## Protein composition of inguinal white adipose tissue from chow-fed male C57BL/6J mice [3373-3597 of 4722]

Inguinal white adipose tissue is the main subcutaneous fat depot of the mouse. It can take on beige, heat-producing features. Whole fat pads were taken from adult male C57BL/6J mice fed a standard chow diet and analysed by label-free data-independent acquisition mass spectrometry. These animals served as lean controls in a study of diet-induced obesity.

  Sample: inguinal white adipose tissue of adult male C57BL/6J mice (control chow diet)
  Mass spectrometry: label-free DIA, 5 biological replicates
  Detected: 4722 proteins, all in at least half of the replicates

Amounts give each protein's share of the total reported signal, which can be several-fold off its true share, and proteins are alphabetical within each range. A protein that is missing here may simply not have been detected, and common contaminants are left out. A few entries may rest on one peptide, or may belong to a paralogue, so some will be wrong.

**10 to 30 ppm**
  Abcb1a
  Abi3
  Acbd5
  Adam15
  Agps
  Akap8
  Aldh3a1
  Ank2
  Ankmy2
  Anxa8
  Ap1g2
  Arhgef12
  Ascc2
  Atg4b
  Atp1a3
  Atp5f1e
  Atxn2
  Atxn3
  Bcap29
  Bcas3
  Bcl10
  C1qtnf9
  Ccdc91
  Cct6b
  Cd151
  Cd4
  Cd99l2
  Cdc40
  Cdc73
  Cdh2
  Cdk4
  Cert1
  Chmp2b
  Ciao3
  Cidec
  Clcc1
  Clpb
  Cmtr1
  Cog4
  Col6a4
  Commd7
  Cps1
  Cpt1b
  Cryzl2
  Cstf3
  Cyp27a1
  Dap3
  Dera
  Dhodh
  Dhx58
  Dohh
  Dok2
  Drg1
  Elac2
  Elmo2
  Elmod2
  Elp3
  Eml3
  Eml5
  Endog
  Eno2
  Exoc1
  Fcho2
  Fdxr
  Fus
  Galnt1
  Gfm2
  Gfra2
  Ggps1
  Gimap8
  Glb1l2
  Glipr2
  Gorasp2
  Grap2
  Gsta2/Gsta1/Gsta3
  Gtf2f2
  Hcar2
  Hmbs
  Hmox1
  Hspa14
  Htt
  Iba57
  Il1r2
  IntS13
  Ints7
  Ints9
  Irak4
  Jam2
  Kdm2a
  Kif2a
  Klhl40
  Lage3
  Lancl2
  Limch1
  Lmcd1
  Lrrc25
  Lsm6
  Luc7l
  Maip1
  Map3k5
  Mapre2
  Mark2
  Mcat
  Mcmbp
  Mertk
  Mfge8
  Mfn2
  Micu1
  Mlkl
  Mmp3
  Mon2
  Mpp2
  Mrgprf
  Mrpl50
  Mtm1
  Mtss1
  Mtus1
  Nat8l
  Ncf1
  Ncoa3
  Nde1
  Ndufaf7
  Nelfcd
  Nfix
  Nop10
  Nrbp2
  Nub1
  Nudt9
  P01812 Ig heavy chain V region MOPC 173
  P3h1
  Pacsin1
  Pald1
  Papln
  Pde12
  Pde4dip
  Pdlim3
  Pds5b
  Pgm2l1
  Pi4k2a
  Plod1
  Podxl
  Polr2g
  Polr2j
  Ppil2
  Ppox
  Ppp1r12c
  Ppp4r2
  Pqbp1
  Psmg2
  Ptgs1
  Ptprj
  Purb
  Rab11fip5
  Rab3gap2
  Rae1
  Ralgapb
  Raver1
  Rbm12
  Rbm8a
  Rdh13
  Relch
  Retnlg
  Ripor2
  Rnase4
  Rpl19
  Rps11
  Saraf
  Sbf1
  Sbspon
  Scfd2
  Sdcbp
  Septin5
  Sfn
  Sh3bgrl2
  Shc1
  Slc38a10
  Smarcb1
  Smyd2
  Sp110
  Specc1
  Spryd4
  Stam2
  Stambp
  Stat2
  Ston1
  Sympk
  Tcaf2
  Tfam
  Tfrc
  Them6
  Thtpa
  Tjp2
  Tmem11
  Tmem214
  Tmem230
  Tmem45b
  Tpk1
  Tpmt
  Tra2b
  Trim47
  Tsc22d3
  Tspan4
  Tspan9
  Ttc7b
  Txnip
  Txnrd3
  Ubac1
  Ubap2
  Ube4a
  Ubl7
  Ubr3
  Ubxn7
  Usp24
  Usp25
  Vamp2
  Vamp7
  Vcam1
  Vcpip1
  Washc1
  Washc2
  Wdr11
  Wdr81
  Wtap
  Yipf5
  Zhx2